# Protein abundance in untreated human HEL erythroleukemia cells [1-365 of 5485]

HEL is a human erythroleukemia cell line that carries the JAK2-V617F mutation, the most common driver of myeloproliferative neoplasms. These are untreated control cells from a study of DESI2, a deSUMOylase and deubiquitinase that stabilizes mutant JAK2. The same study tested a DESI2 inhibitor, WWQ-03-012, that leads to degradation of mutant JAK2.

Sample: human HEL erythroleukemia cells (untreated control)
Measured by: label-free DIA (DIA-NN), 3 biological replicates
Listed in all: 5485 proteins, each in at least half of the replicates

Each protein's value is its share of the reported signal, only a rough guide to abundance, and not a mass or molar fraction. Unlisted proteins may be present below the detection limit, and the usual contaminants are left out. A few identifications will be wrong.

1. Histone H2AX (H2AX) — 3.2%
2. Histone H4 (H4C1) — 1.6%
3. Glyceraldehyde-3-phosphate dehydrogenase (GAPD) — 1.1%
4. Elongation factor 1-alpha 1 (EEF1A1) — 1.1%
5. Actin, cytoplasmic 1 (ACTB/ACTG1) — 0.94%
6. Histone H2B type 1-K (H2BC12/H2BC5/H2BC4/…) — 0.85%
7. Peptidyl-prolyl cis-trans isomerase A (PPIA) — 0.69%
8. Heat shock protein HSP 90-beta (HSP90AB1) — 0.63%
9. Nucleophosmin (NPM1) — 0.55%
10. Glyceraldehyde-3-phosphate dehydrogenase (GAPDH) — 0.47%
11. Macrophage migration inhibitory factor (MIF) — 0.47%
12. Tubulin alpha-4A chain (TUBA4A) — 0.46%
13. Histone H1.5 (H1-5) — 0.44%
14. 60 kDa heat shock protein, mitochondrial (HSPD1) — 0.43%
15. Histone H3.3 (H3-3A) — 0.43%
16. Heat shock cognate 71 kDa protein (HSPA8) — 0.43%
17. L-lactate dehydrogenase B chain (LDHB) — 0.42%
18. Histone H1.2 (H1-2) — 0.41%
19. Heat shock protein 75 kDa, mitochondrial (TRAP1) — 0.39%
20. Tubulin beta chain (TUBB) — 0.39%
21. Alpha-enolase (ENO1) — 0.39%
22. Nucleoside diphosphate kinase A (NME1) — 0.38%
23. Histone H2A type 1-B/E (H2AC4/H2AC7/H2AC25) — 0.37%
24. ATP-dependent RNA helicase DDX39A (DDX39A) — 0.37%
25. Protein S100-A4 (S100A4) — 0.35%
26. Fructose-bisphosphate aldolase A (ALDOA) — 0.35%
27. Nucleolin (NCL) — 0.34%
28. Heterogeneous nuclear ribonucleoproteins A2/B1 (HNRNPA2B1) — 0.34%
29. Profilin-1 (PFN1) — 0.33%
30. Heterogeneous nuclear ribonucleoproteins C1/C2 (HNRNPC) — 0.33%
31. Elongation factor 2 (EEF2) — 0.31%
32. Peroxiredoxin-1 (PRDX1) — 0.3%
33. Transgelin-2 (TAGLN2) — 0.28%
34. Protein S100-A6 (S100A6) — 0.28%
35. Triosephosphate isomerase (TPI1) — 0.27%
36. Large ribosomal subunit protein uL11 (RPL12) — 0.27%
37. 14-3-3 protein zeta/delta (YWHAZ) — 0.26%
38. Protein DEK (DEK) — 0.26%
39. 10 kDa heat shock protein, mitochondrial (HSPE1) — 0.26%
40. Tubulin alpha-1C chain (TUBA1C) — 0.25%
41. Protein disulfide-isomerase A3 (PDIA3) — 0.23%
42. Ubiquitin-ribosomal protein eS31 fusion protein (RPS27A) — 0.23%
43. Heterogeneous nuclear ribonucleoprotein A1 (HNRNPA1) — 0.23%
44. Heterogeneous nuclear ribonucleoprotein U (HNRNPU) — 0.22%
45. 6-phosphogluconate dehydrogenase, decarboxylating (PGD) — 0.21%
46. Small ribosomal subunit protein eS25 (RPS25) — 0.21%
47. Heterogeneous nuclear ribonucleoprotein K (HNRNPK) — 0.21%
48. Large ribosomal subunit protein eL8 (RPL7A) — 0.2%
49. Endoplasmin (HSP90B1) — 0.2%
50. Endoplasmic reticulum chaperone BiP (HSPA5) — 0.2%
51. ATP synthase F(1) complex subunit alpha, mitochondrial (ATP5F1A) — 0.19%
52. Pyruvate kinase PKM (PKM) — 0.19%
53. Small ribosomal subunit protein uS3 (RPS3) — 0.19%
54. Small ribosomal subunit protein uS11 (RPS14) — 0.19%
55. Small ribosomal subunit protein uS13 (RPS18) — 0.18%
56. Heterogeneous nuclear ribonucleoprotein H (HNRNPH1) — 0.18%
57. Eukaryotic translation initiation factor 5A-1 (EIF5A) — 0.18%
58. Transcription intermediary factor 1-beta (TRIM28) — 0.18%
59. Prothymosin alpha (PTMA) — 0.18%
60. Vimentin (VIM) — 0.18%
61. High mobility group protein B2 (HMGB2) — 0.18%
62. Carbonic anhydrase 1 (CA1) — 0.18%
63. GTP-binding nuclear protein Ran (RAN) — 0.18%
64. Large ribosomal subunit protein eL29 (RPL29) — 0.17%
65. Signal-induced proliferation-associated protein 1 (SIPA1) — 0.17%
66. Fructose-bisphosphate aldolase C (ALDOC) — 0.17%
67. Large ribosomal subunit protein eL6 (RPL6) — 0.17%
68. T-complex protein 1 subunit theta (CCT8) — 0.17%
69. Eukaryotic initiation factor 4A-I (EIF4A1) — 0.17%
70. Heat shock protein HSP 90-alpha (HSP90AA1) — 0.17%
71. Large ribosomal subunit protein uL24 (RPL26) — 0.17%
72. Solute carrier family 25 member 3 (SLC25A3) — 0.16%
73. Small ribosomal subunit protein uS10 (RPS20) — 0.16%
74. Chloride intracellular channel protein 1 (CLIC1) — 0.16%
75. Elongation factor 1-beta (EEF1B2) — 0.16%
76. Small ribosomal subunit protein eS1 (RPS3A) — 0.16%
77. Gamma-enolase (ENO2) — 0.16%
78. Poly(rC)-binding protein 1 (PCBP1) — 0.16%
79. Elongation factor 1-gamma (EEF1G) — 0.16%
80. Large ribosomal subunit protein eL22 (RPL22) — 0.16%
81. Stress-70 protein, mitochondrial (HSPA9) — 0.16%
82. Small ribosomal subunit protein eS26 (RPS26) — 0.15%
83. Large ribosomal subunit protein P2 (RPLP2) — 0.15%
84. Kynurenine--oxoglutarate transaminase 3 (KYAT3) — 0.15%
85. RNA cytidine acetyltransferase (NAT10) — 0.15%
86. Poly(rC)-binding protein 2 (PCBP2) — 0.15%
87. L-lactate dehydrogenase A chain (LDHA) — 0.15%
88. Large ribosomal subunit protein uL16 (RPL10) — 0.15%
89. Superoxide dismutase [Cu-Zn] (SOD1) — 0.15%
90. Small ribosomal subunit protein uS17 (RPS11) — 0.15%
91. Large ribosomal subunit protein uL23 (RPL23A) — 0.15%
92. Small ribosomal subunit protein eS4, X isoform (RPS4X) — 0.14%
93. 15-hydroxyprostaglandin dehydrogenase [NAD(+)] (HPGD) — 0.14%
94. Citrate synthase, mitochondrial (CS) — 0.14%
95. Malate dehydrogenase, mitochondrial (MDH2) — 0.14%
96. Large ribosomal subunit protein uL22 (RPL17) — 0.14%
97. Zinc fingers and homeoboxes protein 2 (ZHX2) — 0.14%
98. Small ribosomal subunit protein uS4 (RPS9) — 0.14%
99. Large ribosomal subunit protein uL4 (RPL4) — 0.14%
100. Acidic leucine-rich nuclear phosphoprotein 32 family member A (ANP32A) — 0.14%
101. Enhancer of mRNA-decapping protein 3 (EDC3) — 0.14%
102. Serine/threonine-protein phosphatase 2A 56 kDa regulatory subunit delta isoform (PPP2R5D) — 0.14%
103. Small ribosomal subunit protein uS5 (RPS2) — 0.13%
104. Small ribosomal subunit protein uS12 (RPS23) — 0.13%
105. Calreticulin (CALR) — 0.13%
106. Peptidyl-prolyl cis-trans isomerase B (PPIB) — 0.13%
107. Inosine-5'-monophosphate dehydrogenase 2 (IMPDH2) — 0.13%
108. Glutathione S-transferase P (GSTP1) — 0.13%
109. Cullin-1 (CUL1) — 0.13%
110. 14-3-3 protein epsilon (YWHAE) — 0.13%
111. Small ribosomal subunit protein RACK1 (RACK1) — 0.13%
112. Heterogeneous nuclear ribonucleoprotein Q (SYNCRIP) — 0.13%
113. Heterogeneous nuclear ribonucleoprotein D0 (HNRNPD) — 0.13%
114. Large ribosomal subunit protein uL18 (RPL5) — 0.13%
115. Cofilin-1 (CFL1) — 0.12%
116. Heterogeneous nuclear ribonucleoprotein M (HNRNPM) — 0.12%
117. Y-box-binding protein 1 (YBX1) — 0.12%
118. Dynein axonemal heavy chain 8 (DNAH8) — 0.12%
119. Prostaglandin E synthase 3 (PTGES3) — 0.12%
120. Small ribosomal subunit protein eS8 (RPS8) — 0.12%
121. Moesin (MSN) — 0.12%
122. Small ribosomal subunit protein uS7 (RPS5) — 0.12%
123. 14-3-3 protein gamma (YWHAG) — 0.12%
124. Tubulin beta-4A chain (TUBB4A) — 0.12%
125. Small ribosomal subunit protein uS2 (RPSA) — 0.12%
126. Large ribosomal subunit protein uL2 (RPL8) — 0.12%
127. Splicing factor, proline- and glutamine-rich (SFPQ) — 0.12%
128. Malate dehydrogenase, cytoplasmic (MDH1) — 0.12%
129. Phosphoglycerate kinase 1 (PGK1) — 0.12%
130. SH3 domain-binding glutamic acid-rich-like protein 3 (SH3BGRL3) — 0.12%
131. Radixin (RDX) — 0.12%
132. Large ribosomal subunit protein uL15 (RPL27A) — 0.12%
133. Rho GDP-dissociation inhibitor 2 (ARHGDIB) — 0.12%
134. ADP/ATP translocase 2 (SLC25A5) — 0.12%
135. Large ribosomal subunit protein eL19 (RPL19) — 0.12%
136. Importin subunit beta-1 (KPNB1) — 0.11%
137. Transketolase (TKT) — 0.11%
138. Creatine kinase B-type (CKB) — 0.11%
139. Serine/arginine-rich splicing factor 3 (SRSF3) — 0.11%
140. ATP synthase F(1) complex subunit beta, mitochondrial (ATP5F1B) — 0.11%
141. Large ribosomal subunit protein uL1 (RPL10A) — 0.11%
142. Thioredoxin (TXN) — 0.11%
143. Tropomyosin 3 (DKFZp686J1372) — 0.11%
144. Early endosome antigen 1 (EEA1) — 0.11%
145. Ras-related protein Rap-1A (RAP1A) — 0.11%
146. Small ribosomal subunit protein eS27 (RPS27) — 0.11%
147. RNA-binding motif protein, X chromosome (RBMX) — 0.11%
148. Large ribosomal subunit protein eL31 (RPL31) — 0.11%
149. Peroxiredoxin-2 (PRDX2) — 0.11%
150. Large ribosomal subunit protein eL30 (RPL30) — 0.11%
151. Keratin, type II cytoskeletal 8 (KRT8) — 0.11%
152. Ras-related C3 botulinum toxin substrate 1 (RAC1) — 0.11%
153. Parkinson disease protein 7 (PARK7) — 0.11%
154. Serine hydroxymethyltransferase, mitochondrial (SHMT2) — 0.11%
155. Ornithine aminotransferase, mitochondrial (OAT) — 0.11%
156. V-type proton ATPase 116 kDa subunit a 1 (ATP6V0A1) — 0.1%
157. Large ribosomal subunit protein eL36 (RPL36) — 0.1%
158. T-complex protein 1 subunit beta (CCT2) — 0.1%
159. Leucine-rich repeat-containing protein 59 (LRRC59) — 0.1%
160. Small ribosomal subunit protein eS28 (RPS28) — 0.1%
161. Small ribosomal subunit protein uS19 (RPS15) — 0.1%
162. Heterogeneous nuclear ribonucleoprotein L (HNRNPL) — 0.1%
163. Small ribosomal subunit protein eS7 (RPS7) — 0.1%
164. Small ribosomal subunit protein uS8 (RPS15A) — 0.1%
165. 14-3-3 protein beta/alpha (YWHAB) — 0.1%
166. Ras GTPase-activating protein-binding protein 2 (G3BP2) — 0.1%
167. Small ribosomal subunit protein uS15 (RPS13) — 0.1%
168. Elongation factor 1-delta (EEF1D) — 0.1%
169. Large ribosomal subunit protein uL10 (RPLP0) — 0.1%
170. Histone H2A type 2-B (H2AC21) — 0.1%
171. Large ribosomal subunit protein uL14 (RPL23) — 0.1%
172. Large ribosomal subunit protein uL13 (RPL13A) — 0.1%
173. Small ribosomal subunit protein eS6 (RPS6) — 0.099%
174. PC4 and SFRS1-interacting protein (PSIP1) — 0.099%
175. Protein disulfide-isomerase (P4HB) — 0.099%
176. Serine/arginine-rich splicing factor 5 (SRSF5) — 0.098%
177. Prohibitin 1 (PHB1) — 0.098%
178. Glutathione S-transferase omega-1 (GSTO1) — 0.098%
179. Proliferating cell nuclear antigen (PCNA) — 0.098%
180. Delta-1-pyrroline-5-carboxylate dehydrogenase, mitochondrial (ALDH4A1) — 0.098%
181. Ribosomal protein S2 (OK/KNS-cl.6) — 0.097%
182. Large ribosomal subunit protein eL18 (RPL18) — 0.096%
183. Transferrin receptor protein 1 (TFRC) — 0.095%
184. Small ribosomal subunit protein eS12 (RPS12) — 0.095%
185. Small ubiquitin-related modifier 2 (SUMO2) — 0.095%
186. Adenylosuccinate synthetase isozyme 2 (ADSS2) — 0.094%
187. Serine/arginine-rich splicing factor 2 (SRSF2) — 0.094%
188. Large ribosomal subunit protein eL38 (RPL38) — 0.093%
189. Phosphoglycerate mutase 1 (PGAM1) — 0.092%
190. Small ribosomal subunit protein eS19 (RPS19) — 0.092%
191. RNA-binding protein FUS (FUS) — 0.091%
192. Eukaryotic translation initiation factor 4B (EIF4B) — 0.09%
193. B-cell receptor-associated protein 31 (BCAP31) — 0.09%
194. Heat shock protein beta-1 (HSPB1) — 0.09%
195. Cytoplasmic dynein 1 heavy chain 1 (DYNC1H1) — 0.089%
196. Probable ATP-dependent RNA helicase DDX5 (DDX5) — 0.089%
197. Transaldolase (TALDO1) — 0.089%
198. Deoxyuridine 5'-triphosphate nucleotidohydrolase, mitochondrial (DUT) — 0.089%
199. Large ribosomal subunit protein eL34 (RPL34) — 0.089%
200. Filamin-A (FLNA) — 0.089%
201. Proliferation-associated protein 2G4 (PA2G4) — 0.089%
202. Serine/arginine-rich splicing factor 1 (SRSF1) — 0.088%
203. Adenylyl cyclase-associated protein 1 (CAP1) — 0.087%
204. Serine/arginine-rich splicing factor 11 (SRSF11) — 0.087%
205. Peroxiredoxin-5, mitochondrial (PRDX5) — 0.087%
206. Large ribosomal subunit protein uL30 (RPL7) — 0.087%
207. Protein SET (SET) — 0.086%
208. Large ribosomal subunit protein eL13 (RPL13) — 0.086%
209. Galectin-1 (LGALS1) — 0.086%
210. Alpha-actinin-4 (ACTN4) — 0.085%
211. Prelamin-A/C (LMNA) — 0.085%
212. Lamina-associated polypeptide 2, isoforms beta/gamma (TMPO) — 0.083%
213. Polyadenylate-binding protein 1 (PABPC1) — 0.083%
214. Nuclear autoantigenic sperm protein (NASP) — 0.083%
215. Sulfotransferase 1A3 (SULT1A3/SULT1A4) — 0.083%
216. Rho-related GTP-binding protein RhoC (RHOC) — 0.082%
217. Barrier-to-autointegration factor (BANF1) — 0.082%
218. Peptidyl-prolyl cis-trans isomerase FKBP8 (FKBP8) — 0.082%
219. T-complex protein 1 subunit alpha (TCP1) — 0.082%
220. Tropomyosin alpha-4 chain (TPM4) — 0.081%
221. Interleukin enhancer-binding factor 3 (ILF3) — 0.081%
222. U2 snRNP-associated SURP motif-containing protein (U2SURP) — 0.08%
223. Regulator of chromosome condensation (RCC1) — 0.08%
224. Small ribosomal subunit protein eS21 (RPS21) — 0.079%
225. GTP:AMP phosphotransferase AK3, mitochondrial (AK3) — 0.079%
226. Lamin-B1 (LMNB1) — 0.079%
227. Xaa-Pro aminopeptidase 3 (XPNPEP3) — 0.077%
228. Vasodilator-stimulated phosphoprotein (VASP) — 0.077%
229. Glyoxylate reductase/hydroxypyruvate reductase (GRHPR) — 0.077%
230. Cytochrome c oxidase subunit 5A, mitochondrial (COX5A) — 0.077%
231. T-complex protein 1 subunit epsilon (CCT5) — 0.076%
232. Large ribosomal subunit protein eL33 (RPL35A) — 0.076%
233. Thymosin beta-4 (TMSB4X) — 0.075%
234. Terminal uridylyltransferase 4 (TUT4) — 0.075%
235. Protein disulfide-isomerase A6 (PDIA6) — 0.075%
236. Peptidyl-prolyl cis-trans isomerase F, mitochondrial (PPIF) — 0.075%
237. Glucose-6-phosphate isomerase (GPI) — 0.075%
238. Small ribosomal subunit protein eS10 (RPS10) — 0.075%
239. T-complex protein 1 subunit delta (CCT4) — 0.075%
240. Coatomer subunit beta (COPB1) — 0.074%
241. Large ribosomal subunit protein uL5 (RPL11) — 0.072%
242. Activated RNA polymerase II transcriptional coactivator p15 (SUB1) — 0.072%
243. Biognosys — 0.072%
244. Ran-specific GTPase-activating protein (RANBP1) — 0.072%
245. Non-selective voltage-gated ion channel VDAC1 (VDAC1) — 0.071%
246. Rab GDP dissociation inhibitor beta (GDI2) — 0.071%
247. Cytochrome c oxidase subunit 5B, mitochondrial (COX5B) — 0.071%
248. Adenosine 5'-monophosphoramidase HINT1 (HINT1) — 0.071%
249. Large ribosomal subunit protein uL3 (RPL3) — 0.071%
250. Histone-binding protein RBBP4 (RBBP4) — 0.07%
251. T-complex protein 1 subunit gamma (CCT3) — 0.07%
252. Nucleoside diphosphate kinase B (NME2) — 0.07%
253. Cytochrome c oxidase subunit 4 isoform 1, mitochondrial (COX4I1) — 0.069%
254. Core histone macro-H2A.1 (MACROH2A1) — 0.069%
255. NADPH:adrenodoxin oxidoreductase, mitochondrial (FDXR) — 0.069%
256. DNA replication licensing factor MCM3 (MCM3) — 0.069%
257. Non-POU domain-containing octamer-binding protein (NONO) — 0.069%
258. Acidic leucine-rich nuclear phosphoprotein 32 family member B (ANP32B) — 0.069%
259. Ras-related protein Rab-7a (RAB7A) — 0.068%
260. ATP-citrate synthase (ACLY) — 0.068%
261. Ras-related protein Rab-1B (RAB1B) — 0.068%
262. Adenosylhomocysteinase (AHCY) — 0.068%
263. ATP synthase F(0) complex subunit g, mitochondrial (ATP5MG) — 0.068%
264. Small ribosomal subunit protein uS9 (RPS16) — 0.067%
265. T-complex protein 1 subunit zeta (CCT6A) — 0.067%
266. Microtubule-associated protein RP/EB family member 1 (MAPRE1) — 0.067%
267. Far upstream element-binding protein 1 (FUBP1) — 0.067%
268. Protein diaphanous homolog 1 (DIAPH1) — 0.066%
269. Cell division control protein 42 homolog (CDC42) — 0.066%
270. Large ribosomal subunit protein eL24 (RPL24) — 0.066%
271. KH domain-containing, RNA-binding, signal transduction-associated protein 1 (KHDRBS1) — 0.066%
272. Prohibitin-2 (PHB2) — 0.066%
273. Flavin reductase (NADPH) (BLVRB) — 0.065%
274. Stress-induced-phosphoprotein 1 (STIP1) — 0.065%
275. CD63 antigen (CD63) — 0.065%
276. Large ribosomal subunit protein uL29 (RPL35) — 0.064%
277. Dolichyl-diphosphooligosaccharide--protein glycosyltransferase subunit 1 (RPN1) — 0.064%
278. High mobility group protein B1 (HMGB1) — 0.064%
279. ATP synthase F(0) complex subunit e, mitochondrial (ATP5ME) — 0.064%
280. Aconitate hydratase, mitochondrial (ACO2) — 0.063%
281. Coronin-1A (CORO1A) — 0.063%
282. Heat shock 70 kDa protein 1A (HSPA1A/HSPA1B) — 0.063%
283. Guanine nucleotide-binding protein G(I)/G(S)/G(O) subunit gamma-5 (GNG5) — 0.063%
284. WD repeat-containing protein 1 (WDR1) — 0.063%
285. Adenylate kinase 2, mitochondrial (AK2) — 0.062%
286. SERPINE1 mRNA-binding protein 1 (SERBP1) — 0.062%
287. F-actin-capping protein subunit alpha-1 (CAPZA1) — 0.062%
288. Bifunctional phosphoribosylaminoimidazole carboxylase/phosphoribosylaminoimidazole succinocarboxamide synthetase (PAICS) — 0.062%
289. X-ray repair cross-complementing protein 5 (XRCC5) — 0.062%
290. Calnexin (CANX) — 0.062%
291. Pleckstrin (PLEK) — 0.062%
292. ATP synthase peripheral stalk subunit d, mitochondrial (ATP5PD) — 0.061%
293. Translation machinery-associated protein 7 (TMA7) — 0.061%
294. Ubiquitin-like protein NEDD8 (NEDD8) — 0.061%
295. Polypyrimidine tract-binding protein 1 (PTBP1) — 0.061%
296. Thioredoxin-dependent peroxide reductase, mitochondrial (PRDX3) — 0.061%
297. Histone H2A.Z (H2AZ1/H2AZ2) — 0.06%
298. Heterogeneous nuclear ribonucleoprotein A3 (HNRNPA3) — 0.06%
299. Histone H1.4 (H1-4) — 0.06%
300. Large ribosomal subunit protein eL27 (RPL27) — 0.06%
301. DNA topoisomerase 1 (TOP1) — 0.06%
302. Signal transducer and activator of transcription 3 (STAT3) — 0.06%
303. Insulin-like growth factor 2 mRNA-binding protein 1 (IGF2BP1) — 0.059%
304. Tubulin-specific chaperone A (TBCA) — 0.059%
305. Transitional endoplasmic reticulum ATPase (VCP) — 0.059%
306. Adenine phosphoribosyltransferase (APRT) — 0.059%
307. Peroxiredoxin-6 (PRDX6) — 0.059%
308. Fumarate hydratase, mitochondrial (FH) — 0.059%
309. Perilipin-3 (PLIN3) — 0.059%
310. F-actin-capping protein subunit beta (CAPZB) — 0.059%
311. Non-selective voltage-gated ion channel VDAC2 (VDAC2) — 0.059%
312. Myosin-9 (MYH9) — 0.059%
313. Tyrosine-protein kinase Lyn (LYN) — 0.059%
314. Serine/threonine-protein phosphatase 2A 65 kDa regulatory subunit A alpha isoform (PPP2R1A) — 0.059%
315. Tyrosine--tRNA ligase, cytoplasmic (YARS1) — 0.058%
316. Proteasome activator complex subunit 1 (PSME1) — 0.058%
317. Eukaryotic translation initiation factor 4 gamma 1 (EIF4G1) — 0.058%
318. UMP-CMP kinase (CMPK1) — 0.057%
319. Phosphatidylethanolamine-binding protein 1 (PEBP1) — 0.057%
320. Ras-related C3 botulinum toxin substrate 2 (RAC2) — 0.057%
321. High mobility group protein HMG-I/HMG-Y (HMGA1) — 0.057%
322. Endothelial differentiation-related factor 1 (EDF1) — 0.057%
323. DNA replication licensing factor MCM4 (MCM4) — 0.057%
324. Heat shock 70 kDa protein 4 (HSPA4) — 0.057%
325. Guanine nucleotide-binding protein subunit alpha-13 (GNA13) — 0.057%
326. Proteasome subunit alpha type-1 (PSMA1) — 0.057%
327. Hypoxia up-regulated protein 1 (HYOU1) — 0.056%
328. Fascin (FSCN1) — 0.056%
329. Clathrin heavy chain 1 (CLTC) — 0.056%
330. Coactosin-like protein (COTL1) — 0.056%
331. Heterogeneous nuclear ribonucleoprotein D-like (HNRNPDL) — 0.055%
332. Elongation factor Tu, mitochondrial (TUFM) — 0.055%
333. RNA-binding protein EWS (EWSR1) — 0.054%
334. Splicing factor 3B subunit 6 (SF3B6) — 0.054%
335. Large ribosomal subunit protein eL15 (RPL15) — 0.054%
336. Tropomyosin alpha-1 chain (TPM1) — 0.054%
337. Methionine--tRNA ligase, cytoplasmic (MARS1) — 0.054%
338. YTH domain-containing family protein 2 (YTHDF2) — 0.054%
339. Clathrin light chain A (CLTA) — 0.054%
340. Myosin light polypeptide 6 (MYL6) — 0.053%
341. PDZ and LIM domain protein 1 (PDLIM1) — 0.053%
342. X-ray repair cross-complementing protein 6 (XRCC6) — 0.053%
343. Large ribosomal subunit protein eL14 (RPL14) — 0.053%
344. Alanine--tRNA ligase, cytoplasmic (AARS1) — 0.053%
345. DNA polymerase delta catalytic subunit (POLD1) — 0.052%
346. ATP-dependent RNA helicase A (DHX9) — 0.052%
347. Phospholipid hydroperoxide glutathione peroxidase GPX4 (GPX4) — 0.052%
348. T-complex protein 1 subunit eta (CCT7) — 0.052%
349. Nuclear migration protein nudC (NUDC) — 0.052%
350. Ubiquitin-like modifier-activating enzyme 1 (UBA1) — 0.051%
351. Nascent polypeptide-associated complex subunit alpha, muscle-specific form (NACA) — 0.051%
352. Ubiquitin-conjugating enzyme E2 N (UBE2N) — 0.051%
353. ATP synthase F(1) complex subunit delta, mitochondrial (ATP5F1D) — 0.051%
354. THO complex subunit 4 (ALYREF) — 0.051%
355. Sideroflexin-1 (SFXN1) — 0.051%
356. Pre-mRNA-processing factor 19 (PRPF19) — 0.051%
357. Thioredoxin-like protein 1 (TXNL1) — 0.05%
358. 26S proteasome regulatory subunit 4 (PSMC1) — 0.05%
359. Matrin-3 (MATR3) — 0.05%
360. Importin subunit alpha-1 (KPNA2) — 0.05%
361. Glutaminase kidney isoform, mitochondrial (GLS) — 0.05%
362. Enhancer of rudimentary homolog (ERH) — 0.05%
363. DNA-dependent protein kinase catalytic subunit (PRKDC) — 0.05%
364. Protein CutA (CUTA) — 0.049%
365. 14-3-3 protein theta (YWHAQ) — 0.049%

Histones, glycolytic enzymes such as GAPDH, enolase and aldolase, chaperones including HSP90AB1, HSPA8 and HSPD1, and heterogeneous nuclear ribonucleoproteins lead the list, as expected for a fast-growing cultured cell line. MIF and the S100 proteins S100A4 and S100A6 also rank highly. Values are each protein's percentage share of the total protein signal, not absolute amounts.